## Protein content of untreated adult mouse prostate [1-294 of 3236]

Anterior, ventral and dorsolateral prostate lobes from untreated adult male mice were pooled per animal and homogenized in detergent for label-free proteomics. The mouse anterior lobe is also called the coagulating gland.

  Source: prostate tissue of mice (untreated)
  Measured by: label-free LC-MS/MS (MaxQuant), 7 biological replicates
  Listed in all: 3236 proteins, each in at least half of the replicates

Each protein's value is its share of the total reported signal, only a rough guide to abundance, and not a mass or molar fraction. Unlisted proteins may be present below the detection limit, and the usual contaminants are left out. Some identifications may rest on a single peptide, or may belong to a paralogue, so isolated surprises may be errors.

| rank | symbol | abundance (ppm) | detected in |
| --- | --- | --- | --- |
| 1 | Acta2 | 37000 | 7/7 |
| 2 | H4c1 | 34000 | 7/7 |
| 3 | Tgm4 | 31000 | 7/7 |
| 4 | Prdx6 | 28000 | 7/7 |
| 5 | H2bc4 | 24000 | 7/7 |
| 6 | Hspa5 | 24000 | 7/7 |
| 7 | H3-3a | 23000 | 7/7 |
| 8 | H2ac20 | 20000 | 7/7 |
| 9 | Hbb-b1 | 17000 | 7/7 |
| 10 | Tagln | 15000 | 7/7 |
| 11 | Hba | 14000 | 7/7 |
| 12 | Agr2 | 13000 | 7/7 |
| 13 | Cnn1 | 11000 | 7/7 |
| 14 | Hsp90b1 | 10000 | 7/7 |
| 15 | Calr | 10000 | 7/7 |
| 16 | Pdia3 | 9800 | 7/7 |
| 17 | Pdia6 | 9300 | 7/7 |
| 18 | Pbsn | 9300 | 7/7 |
| 19 | Sbp | 9000 | 7/7 |
| 20 | P4hb | 8800 | 7/7 |
| 21 | Svs5 | 8700 | 7/7 |
| 22 | Pdia4 | 8600 | 7/7 |
| 23 | Ppib | 8500 | 7/7 |
| 24 | Actg1 | 7600 | 7/7 |
| 25 | Spink1 | 7500 | 7/7 |
| 26 | Akr1b1 | 6400 | 7/7 |
| 27 | Ren1 | 6100 | 7/7 |
| 28 | Myl6 | 5900 | 7/7 |
| 29 | Csrp1 | 5800 | 7/7 |
| 30 | Ppia | 5500 | 7/7 |
| 31 | Tpm1 | 5500 | 7/7 |
| 32 | H1-3 | 5500 | 7/7 |
| 33 | Alb | 5300 | 7/7 |
| 34 | Myl9 | 5300 | 7/7 |
| 35 | Krt8 | 5300 | 7/7 |
| 36 | Myh11 | 5100 | 7/7 |
| 37 | S100a6 | 5000 | 7/7 |
| 38 | Eef1a1 | 4900 | 7/7 |
| 39 | Gapdh | 4700 | 7/7 |
| 40 | Defb50 | 4300 | 7/7 |
| 41 | Nme2 | 3900 | 7/7 |
| 42 | Des | 3800 | 7/7 |
| 43 | Prxl2b | 3700 | 7/7 |
| 44 | Ywhaz | 3600 | 7/7 |
| 45 | Tuba1b | 3400 | 7/7 |
| 46 | Manf | 3400 | 7/7 |
| 47 | Tubb4b | 3400 | 7/7 |
| 48 | Tcaf3 | 3400 | 7/7 |
| 49 | Calm3 | 3100 | 7/7 |
| 50 | Mdh1 | 3100 | 7/7 |
| 51 | Prdx1 | 3000 | 7/7 |
| 52 | H1-0 | 3000 | 7/7 |
| 53 | Gstm2 | 3000 | 7/7 |
| 54 | Rplp2 | 2900 | 7/7 |
| 55 | Hsp90ab1 | 2900 | 7/7 |
| 56 | Ywhae | 2800 | 7/7 |
| 57 | Hspa8 | 2800 | 7/7 |
| 58 | Ergic2 | 2800 | 7/7 |
| 59 | Svs4 | 2700 | 7/7 |
| 60 | Hyou1 | 2600 | 7/7 |
| 61 | Krt19 | 2600 | 7/7 |
| 62 | Dstn | 2500 | 7/7 |
| 63 | Ldha | 2500 | 7/7 |
| 64 | Pebp1 | 2400 | 7/7 |
| 65 | Vim | 2400 | 7/7 |
| 66 | Atp5f1b | 2200 | 7/7 |
| 67 | Atp5f1a | 2000 | 7/7 |
| 68 | Aldoa | 2000 | 7/7 |
| 69 | Rplp1 | 2000 | 7/7 |
| 70 | Tpi1 | 2000 | 7/7 |
| 71 | B2m | 2000 | 7/7 |
| 72 | Garem1 | 1900 | 7/7 |
| 73 | Pfn1 | 1900 | 7/7 |
| 74 | Fkbp2 | 1900 | 7/7 |
| 75 | Dbt | 1900 | 7/7 |
| 76 | Ezr | 1900 | 7/7 |
| 77 | Ckb | 1800 | 7/7 |
| 78 | Akr1b7 | 1800 | 7/7 |
| 79 | Sod1 | 1800 | 7/7 |
| 80 | Rpl35 | 1800 | 7/7 |
| 81 | Dnajc3 | 1800 | 7/7 |
| 82 | Rpl4 | 1800 | 7/7 |
| 83 | Txn | 1700 | 7/7 |
| 84 | Pate4 | 1700 | 7/7 |
| 85 | Hmgb1 | 1700 | 7/7 |
| 86 | Rps18 | 1700 | 7/7 |
| 87 | Rps27a | 1700 | 7/7 |
| 88 | Rps25 | 1700 | 7/7 |
| 89 | Rpl14 | 1600 | 7/7 |
| 90 | Rps20 | 1600 | 7/7 |
| 91 | Aldh2 | 1600 | 7/7 |
| 92 | Rps19 | 1600 | 7/7 |
| 93 | Rps14 | 1600 | 7/7 |
| 94 | Slc25a4 | 1600 | 7/7 |
| 95 | Rps28 | 1600 | 7/7 |
| 96 | Eno1 | 1600 | 7/7 |
| 97 | Rpl22 | 1600 | 7/7 |
| 98 | Gstm1 | 1600 | 7/7 |
| 99 | Pkm | 1500 | 7/7 |
| 100 | Cbr2 | 1500 | 7/7 |
| 101 | Flna | 1500 | 7/7 |
| 102 | Rpl23a | 1500 | 7/7 |
| 103 | Rcn1 | 1500 | 7/7 |
| 104 | Tst | 1500 | 7/7 |
| 105 | Rpl7a | 1500 | 7/7 |
| 106 | Rab1a | 1400 | 7/7 |
| 107 | Arhgdia | 1400 | 7/7 |
| 108 | Anxa4 | 1400 | 7/7 |
| 109 | Cox7a2 | 1400 | 7/7 |
| 110 | Rpl36 | 1400 | 7/7 |
| 111 | H1-4 | 1400 | 7/7 |
| 112 | Btf3l4 | 1400 | 7/7 |
| 113 | Hmgn2 | 1400 | 7/7 |
| 114 | Rps8 | 1400 | 7/7 |
| 115 | Gsdma | 1400 | 7/7 |
| 116 | Ca2 | 1400 | 7/7 |
| 117 | Park7 | 1400 | 7/7 |
| 118 | Rps9 | 1400 | 7/7 |
| 119 | Ptma | 1400 | 7/7 |
| 120 | Tmed10 | 1400 | 7/7 |
| 121 | Mdh2 | 1400 | 7/7 |
| 122 | Rps6 | 1400 | 7/7 |
| 123 | Rpl13 | 1400 | 7/7 |
| 124 | Rps13 | 1300 | 7/7 |
| 125 | Zfpl1 | 1300 | 6/7 |
| 126 | Pgk1 | 1300 | 7/7 |
| 127 | Rpl18 | 1300 | 7/7 |
| 128 | Lgals1 | 1300 | 7/7 |
| 129 | Hnrnpa2b1 | 1300 | 7/7 |
| 130 | Anxa2 | 1300 | 7/7 |
| 131 | Eef2 | 1300 | 7/7 |
| 132 | Rpsa | 1300 | 7/7 |
| 133 | Krt18 | 1300 | 7/7 |
| 134 | Cfl1 | 1300 | 7/7 |
| 135 | Erp29 | 1200 | 7/7 |
| 136 | Rpl7 | 1200 | 7/7 |
| 137 | Rnase1 | 1200 | 7/7 |
| 138 | Rpl12 | 1200 | 7/7 |
| 139 | Rps27l | 1200 | 7/7 |
| 140 | Rps17 | 1200 | 7/7 |
| 141 | Rps4x | 1200 | 7/7 |
| 142 | Taldo1 | 1200 | 7/7 |
| 143 | Rpl27 | 1200 | 7/7 |
| 144 | Hspe1 | 1200 | 7/7 |
| 145 | Prdx2 | 1100 | 7/7 |
| 146 | Fau | 1100 | 7/7 |
| 147 | Rps3 | 1100 | 7/7 |
| 148 | Ufm1 | 1100 | 7/7 |
| 149 | Vcp | 1100 | 7/7 |
| 150 | Rps26 | 1100 | 7/7 |
| 151 | Erp44 | 1100 | 7/7 |
| 152 | Rpl6 | 1100 | 7/7 |
| 153 | Cox6c | 1100 | 7/7 |
| 154 | Rplp0 | 1100 | 7/7 |
| 155 | Arf1 | 1100 | 7/7 |
| 156 | Rps12 | 1100 | 7/7 |
| 157 | Sec61b | 1100 | 7/7 |
| 158 | Pgam1 | 1100 | 7/7 |
| 159 | Rpl27a | 1100 | 7/7 |
| 160 | Hspb1 | 1100 | 7/7 |
| 161 | Rpl5 | 1000 | 7/7 |
| 162 | Rps3a | 1000 | 7/7 |
| 163 | Creld2 | 1000 | 7/7 |
| 164 | Rpl8 | 1000 | 7/7 |
| 165 | Dnajc10 | 1000 | 7/7 |
| 166 | Rpl34 | 1000 | 7/7 |
| 167 | Eif5a | 1000 | 7/7 |
| 168 | Rpl26 | 1000 | 7/7 |
| 169 | Rps16 | 1000 | 7/7 |
| 170 | Cyb5a | 1000 | 7/7 |
| 171 | Rab4a | 1000 | 7/7 |
| 172 | Cst3 | 1000 | 7/7 |
| 173 | Rps11 | 990 | 7/7 |
| 174 | Rpl11 | 990 | 7/7 |
| 175 | Sumo2 | 980 | 7/7 |
| 176 | Tpm3 | 980 | 7/7 |
| 177 | Actn4 | 980 | 7/7 |
| 178 | Rpl10a | 970 | 7/7 |
| 179 | Nucb1 | 970 | 7/7 |
| 180 | Rpl19 | 970 | 7/7 |
| 181 | Rpn1 | 960 | 7/7 |
| 182 | Mtatp8 | 960 | 7/7 |
| 183 | Rpl10 | 960 | 7/7 |
| 184 | Vdac1 | 950 | 7/7 |
| 185 | Anxa5 | 940 | 7/7 |
| 186 | Lum | 930 | 7/7 |
| 187 | Pcp4 | 920 | 7/7 |
| 188 | Lmna | 910 | 7/7 |
| 189 | Aldh6a1 | 910 | 7/7 |
| 190 | Mif | 900 | 7/7 |
| 191 | Rpl13a | 900 | 7/7 |
| 192 | Dad1 | 890 | 7/7 |
| 193 | Rpl31 | 890 | 7/7 |
| 194 | Arf5 | 890 | 7/7 |
| 195 | Rpl35a | 890 | 7/7 |
| 196 | Rpl23 | 880 | 7/7 |
| 197 | Ctsd | 880 | 7/7 |
| 198 | Rack1 | 880 | 7/7 |
| 199 | Serpina1d | 880 | 7/7 |
| 200 | Hnrnpa3 | 870 | 7/7 |
| 201 | Map1lc3b | 850 | 6/7 |
| 202 | Ndufa4 | 840 | 7/7 |
| 203 | Rps15a | 840 | 7/7 |
| 204 | Fkbp1a | 830 | 7/7 |
| 205 | Atp5me | 830 | 7/7 |
| 206 | Rhoa | 820 | 7/7 |
| 207 | Adh1 | 820 | 7/7 |
| 208 | Myl1 | 810 | 7/7 |
| 209 | Dbi | 810 | 7/7 |
| 210 | Cox4i1 | 810 | 7/7 |
| 211 | C1rb | 810 | 7/7 |
| 212 | Phgdh | 810 | 7/7 |
| 213 | Anxa6 | 800 | 7/7 |
| 214 | Rps21 | 800 | 7/7 |
| 215 | Eif4a1 | 790 | 7/7 |
| 216 | Tkt | 790 | 7/7 |
| 217 | Rpn2 | 790 | 7/7 |
| 218 | Arf4 | 790 | 7/7 |
| 219 | Ran | 790 | 7/7 |
| 220 | Dcn | 780 | 7/7 |
| 221 | Rpl18a | 780 | 7/7 |
| 222 | Rpl3 | 780 | 7/7 |
| 223 | Got2 | 760 | 7/7 |
| 224 | Tmed9 | 750 | 7/7 |
| 225 | Atox1 | 750 | 7/7 |
| 226 | Tpt1 | 750 | 7/7 |
| 227 | Hnrnpk | 750 | 7/7 |
| 228 | Aldh1a1 | 740 | 7/7 |
| 229 | Rps2 | 740 | 7/7 |
| 230 | Rpl24 | 730 | 7/7 |
| 231 | Sord | 730 | 7/7 |
| 232 | Tpd52 | 730 | 7/7 |
| 233 | Gstp1 | 730 | 7/7 |
| 234 | Msmb | 720 | 7/7 |
| 235 | Atp1a1 | 720 | 7/7 |
| 236 | Atp5po | 720 | 7/7 |
| 237 | Rps10 | 710 | 7/7 |
| 238 | Aco2 | 710 | 7/7 |
| 239 | Rac1 | 710 | 7/7 |
| 240 | Hint1 | 710 | 7/7 |
| 241 | Prdx5 | 700 | 7/7 |
| 242 | Pmm2 | 700 | 7/7 |
| 243 | Atp5pd | 700 | 7/7 |
| 244 | Eef1d | 690 | 7/7 |
| 245 | Hspd1 | 690 | 7/7 |
| 246 | Cav1 | 690 | 7/7 |
| 247 | H2az2 | 690 | 7/7 |
| 248 | Myl11 | 690 | 5/7 |
| 249 | Mtco2 | 690 | 7/7 |
| 250 | Vcl | 690 | 7/7 |
| 251 | Rpl21 | 680 | 7/7 |
| 252 | Atp5f1e | 670 | 7/7 |
| 253 | Ckm | 670 | 7/7 |
| 254 | Acaa2 | 670 | 7/7 |
| 255 | Rps5 | 670 | 7/7 |
| 256 | Ppt1 | 670 | 7/7 |
| 257 | Mmp7 | 670 | 7/7 |
| 258 | Lypla1 | 670 | 7/7 |
| 259 | Spcs3 | 670 | 7/7 |
| 260 | Myh9 | 660 | 7/7 |
| 261 | Rpl30 | 650 | 7/7 |
| 262 | Prkcsh | 650 | 7/7 |
| 263 | Col6a2 | 650 | 7/7 |
| 264 | Ddt | 650 | 7/7 |
| 265 | Pcbp1 | 640 | 7/7 |
| 266 | Lrrc59 | 640 | 7/7 |
| 267 | Slc25a5 | 640 | 7/7 |
| 268 | Ssr4 | 640 | 7/7 |
| 269 | Cycs | 640 | 7/7 |
| 270 | Calu | 640 | 7/7 |
| 271 | Rab6a | 640 | 7/7 |
| 272 | Rpl9 | 630 | 7/7 |
| 273 | Cnpy2 | 630 | 7/7 |
| 274 | Rps7 | 630 | 7/7 |
| 275 | Col6a1 | 630 | 7/7 |
| 276 | Npm1 | 630 | 7/7 |
| 277 | Rpl28 | 620 | 7/7 |
| 278 | Tcaf2 | 620 | 7/7 |
| 279 | Atp5f1c | 620 | 7/7 |
| 280 | H1-5 | 610 | 7/7 |
| 281 | Actn1 | 610 | 7/7 |
| 282 | Uqcrc2 | 610 | 7/7 |
| 283 | Inmt | 600 | 7/7 |
| 284 | Gpi | 600 | 7/7 |
| 285 | Serpinb6 | 600 | 7/7 |
| 286 | Ube2n | 590 | 7/7 |
| 287 | Atp2a2 | 590 | 7/7 |
| 288 | Canx | 590 | 7/7 |
| 289 | Cstb | 570 | 7/7 |
| 290 | Gsn | 560 | 7/7 |
| 291 | Hspa1b | 560 | 7/7 |
| 292 | Eef1g | 560 | 7/7 |
| 293 | Atp5mj | 560 | 7/7 |
| 294 | Etfb | 550 | 7/7 |

Stromal smooth-muscle proteins (smooth-muscle actin, transgelin, calponin, myosin-11) sit alongside typical prostate secretory proteins such as transglutaminase 4, probasin and spermine-binding protein. ER folding chaperones (BiP, endoplasmin, protein disulfide isomerases) rank high, in keeping with a secretory gland. Hemoglobin reflects blood in the tissue.